# C2CD4C C2 calcium-dependent domain-containing protein 4C, Homo sapiens

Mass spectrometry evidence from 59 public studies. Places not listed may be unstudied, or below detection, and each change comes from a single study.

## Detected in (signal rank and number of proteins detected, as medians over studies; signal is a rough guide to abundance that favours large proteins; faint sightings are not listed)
- perirhinal cortex — #1100 of 4900 (1 study)
- entorhinal cortex — #1400 of 4800 (1 study)
- prefrontal cortex — #1900 of 8500 (1 study)
- cerebral cortex — #2200 of 5500 (3 studies, 1800 to 3600)
- temporal cortex — #2100 of 4800 (2 studies)
- premotor cortex — #1900 of 3700 (1 study)
- hippocampal graft (Homo sapiens with Mus musculus) — #2700 of 7600 (1 study)
- embryoid bodies — #2700 of 7200 (1 study)
- middle temporal gyrus — #1800 of 3200 (1 study)
- NCI-H660 cells — #3400 of 9500 (1 study)
- HAP1 cells — #3400 of 8400 (3 studies, 2000 to 5500)
- blastocyst — #2800 of 5800 (1 study)
- temporal lobe — #2400 of 3800 (1 study)
- iPSC-derived neurons — #3200 of 6900 (3 studies, 2600 to 4200)
- hippocampus — #2800 of 5000 (2 studies, 2500 to 3100)
- iPSC-derived midbrain dopaminergic neurons — #3300 of 6800 (2 studies, 3000 to 3500)
- CA1 region of hippocampus — #2900 of 5300 (1 study)
- iPSC-derived dopaminergic neurons — #4000 of 8800 (1 study)
- brain — #2600 of 3800 (1 study)
- iPSC-derived cortical neurons — #2900 of 4600 (1 study)
- cortical organoids — #3400 of 6100 (1 study)
- brain organoids (Homo sapiens with Oropouche virus) — #3200 of 5200 (1 study)
- induced pluripotent stem cells — #4500 of 7600 (2 studies, 4000 to 4900)
- white matter — #4300 of 6900 (1 study)
- TT cells — #4600 of 8100 (1 study)
- Mast97 cells — #4900 of 8700 (1 study)
- foreskin fibroblasts — #4500 of 7200 (1 study)
- induced neurons — #5000 of 8700 (2 studies, 4900 to 5100)
- RKO cells — #4500 of 7000 (1 study)
- MAST109 cells — #5100 of 8700 (1 study)
- KCNR cells — #5400 of 8700 (1 study)
- SH-SY5Y cells — #5700 of 9000 (2 studies, 4800 to 6500)
- embryonic stem cells — #5800 of 9300 (2 studies, 5300 to 6300)
- Merkel cell carcinoma xenograft tumor (Homo sapiens with Mus musculus) — #6800 of 11000 (1 study)
- iPSC-derived cardiomyocytes — #7500 of 11000 (1 study)

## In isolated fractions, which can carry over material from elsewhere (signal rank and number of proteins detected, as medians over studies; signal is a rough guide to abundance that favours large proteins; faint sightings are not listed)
- angular gyrus, sarkosyl-insoluble fraction — #2000 of 7500 (1 study)

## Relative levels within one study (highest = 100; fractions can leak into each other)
- LCC2 cells 100, MCF7 cells 73, BT-549 cells 64, HCC1569 cells 64, down to HCC70 cells 44
- embryoid bodies 100, induced pluripotent stem cells 55, foreskin fibroblasts 46

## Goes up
- embryoid bodies vs iPSCs [embryoid bodies differentiated from human hi12 iPSCs vs human hi12 induced pluripotent stem cells]: 1.8x (n=3)
- hypoxia (1% O2, 1 week) vs normoxia (21% O2) [human HEK293 wild-type cells]: 1.8x (n=3)
- Ngn2-induced neurons (18 days) vs hiPSCs [human hiPSC-derived Ngn2-induced neurons vs human hiPSCs]: 15x (n=2)
- day 15 vs day 9 of differentiation [human iPSC-derived NGN2-induced glial-free excitatory neurons (igNeurons) differentiated from iPSCs]: 1.9x (n=3)
- day 7 of neuronal induction vs undifferentiated iPSCs [human iPSC-derived cells carrying doxycycline-inducible NGN2, cultured feeder-free]: 1.7x (n=3)
- day 14 of neuronal induction vs undifferentiated iPSCs [human iPSC-derived cells carrying doxycycline-inducible NGN2, cultured feeder-free]: 3.1x (n=3)
- day 14 of neuronal differentiation vs undifferentiated iPSCs [human KOLF2.1J iPSCs differentiated into neurons in culture]: 2.6x (n=5)
- day 21 of neuronal differentiation vs undifferentiated iPSCs [human KOLF2.1J iPSCs differentiated into neurons in culture]: 3x (n=5)
- day 28 of neuronal differentiation vs undifferentiated iPSCs [human KOLF2.1J iPSCs differentiated into neurons in culture]: 3.1x (n=5)
- day 4 of differentiation vs day 0 iPSCs [human Ff-I01 iPSCs differentiated into hepatocyte-like cells in 2D culture]: 2.7x (n=2)
- large cell neuroendocrine carcinoma vs adenocarcinoma [early-stage non-small cell lung cancer tumours]: 1.7x (n=10)
- DNMT3L knockout vs wild type [chromatin-enriched fraction of human H9 naive pluripotent stem cells]: 2.4x (n=3)
- 48 h after enzymatic dissociation vs undissociated monolayer [human induced pluripotent stem cell-derived retinal pigment epithelium monolayers]: 1.6x (n=3)
- differentiated vs undifferentiated, wild type [human SH-SY5Y neuroblastoma cells]: quantified only in Diff WT (n=3)
- FT671 vs DMSO, undifferentiated [human SH-SY5Y neuroblastoma cells]: quantified only in Undiff FT671 (n=3)

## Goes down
- embryoid body differentiation vs undifferentiated stem cells [embryoid bodies differentiated from human HS980 embryonic stem cells vs human HS980 embryonic stem cells]: 2.2x (n=3)
- cerebral amyloid angiopathy vs non-demented controls (Braak 0-3) [frontal cortex tissue homogenates from human donors]: 1.7x (n=5)
- PHD2 and GSTP1 double knockout vs control [human HT29 colorectal cancer cells]: 1.7x (n=3)
- day 4 vs day 0 of neuronal differentiation [H9 human embryonic stem cells differentiating into induced neurons by NGN2 induction]: 2.1x (n=2)
- day 6 vs day 0 of neuronal differentiation [H9 human embryonic stem cells differentiating into induced neurons by NGN2 induction]: 1.7x (n=2)
- day 8 vs day 0 of neuronal differentiation [H9 human embryonic stem cells differentiating into induced neurons by NGN2 induction]: 2.4x (n=2)
- day 10 vs day 0 of neuronal differentiation [H9 human embryonic stem cells differentiating into induced neurons by NGN2 induction]: 2.1x (n=2)
- day 12 vs day 0 of neuronal differentiation [H9 human embryonic stem cells differentiating into induced neurons by NGN2 induction]: 1.8x (n=2)
- 9 days of differentiation vs undifferentiated iPSCs [human iPSC-derived NGN2-induced glial-free excitatory neurons (igNeurons) differentiated from iPSCs]: 3.1x (n=3)
- passage 0 vs day 17 of differentiation [human induced pluripotent stem cells differentiated into keratinocytes in culture]: quantified only in Day 17 (n=5)
- day 3 of neuronal differentiation vs undifferentiated iPSCs [human KOLF2.1J iPSCs differentiated into neurons in culture]: 2x (n=5)
- day 11 of differentiation vs day 0 iPSCs [human Ff-I01 iPSCs differentiated into hepatocyte-like cells in 2D culture]: 1.6x (n=3)
- semantic dementia vs non-demented controls [laser-microdissected grey matter of temporal cortex from human post-mortem brain]: 2x (n=22)
- early-onset Alzheimer's disease vs age-matched cognitively unimpaired younger controls [post-mortem middle temporal lobe grey matter from human donors]: 1.5x (n=11)

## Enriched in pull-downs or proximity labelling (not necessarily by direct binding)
- wild-type KRAS PhastID pull-down vs no-bait control [PhastID proximity-labeling streptavidin pull-downs from human A549 cells]: 19x (n=3)
- KRAS G12C PhastID pull-down vs no-bait control [PhastID proximity-labeling streptavidin pull-downs from human A549 cells]: 15x (n=3)
- KRAS G12D PhastID pull-down vs no-bait control [PhastID proximity-labeling streptavidin pull-downs from human A549 cells]: 5.7x (n=3)
- KRAS G12V PhastID pull-down vs no-bait control [PhastID proximity-labeling streptavidin pull-downs from human A549 cells]: 2.6x (n=3)
- Kir2.1 wild-type BioID vs transmembrane control BioID [BirA*-FLAG bait BioID streptavidin pull-downs from human Flp-In T-REx 293 cells]: 3x (n=3)
- EPHB6-BirA*-FLAG pull-down vs YFP-BirA*-FLAG control [streptavidin pull-downs from human Flp-In T-REx HEK293 cells expressing BirA* fusion proteins, treated with tetracycline and biotin]: 5.8x (n=3)
- MCL1 pull-down vs control IgG, in control siRNA cells [immunoprecipitates from human U2OS cells]: quantified only in MCL1 IP, control siRNA (n=3)
- MCL1 pull-down vs control IgG, in HUWE1 siRNA cells [immunoprecipitates from human U2OS cells]: quantified only in MCL1 IP, HUWE1 knockdown (n=3)

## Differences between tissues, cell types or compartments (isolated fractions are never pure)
- nucleus vs cytosol [human neural stem cells]: 1.9x higher (n=4)

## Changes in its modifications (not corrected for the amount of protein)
- K95 acetylation (Q8TF44): HDAC3 knockout with catalytically inactive HDAC3 vs wild type [human HAP1 cells]: 1.7x higher (n=3)
- S156 phosphorylation (Q8TF44): 10% serum (10 min) vs untreated [human DLD-1 cells]: 1.9x lower (n=4)
- S156 phosphorylation (Q8TF44): 10% serum (10 min) vs untreated [human ML-1 cells]: 2x lower (n=4)
- S178 phosphorylation (Q8TF44): 4 days vs 0 min of differentiation [human pluripotent stem cells differentiating into cerebral organoids]: 1.3x lower (n=4)
- S262 phosphorylation (Q8TF44): 10% serum (10 min) vs untreated [human ML-1 cells]: 33x higher (n=4)
- S273 phosphorylation (Q8TF44): 10% serum (10 min) vs untreated [human DLD-1 cells]: 3.3x lower (n=4)
- S273 phosphorylation (Q8TF44): 10% serum (10 min) vs untreated [human HaCaT cells]: 3.1x lower (n=4)
- S273 phosphorylation (Q8TF44): doxycycline-induced KRAS G12D vs vehicle [human iPSC-derived alveolar epithelial type 2 cells carrying doxycycline-inducible KRAS G12D]: 1.4x lower (n=4)
- S273 phosphorylation (Q8TF44): 10% serum (10 min) vs untreated [human ML-1 cells]: 3.4x lower (n=4)
- S273 phosphorylation (Q8TF44): 4 days vs 0 min of differentiation [human pluripotent stem cells differentiating into cerebral organoids]: 1.5x lower (n=4)
- S273 phosphorylation (Q8TF44): 8 days vs 0 min of differentiation [human pluripotent stem cells differentiating into cerebral organoids]: 1.6x lower (n=4)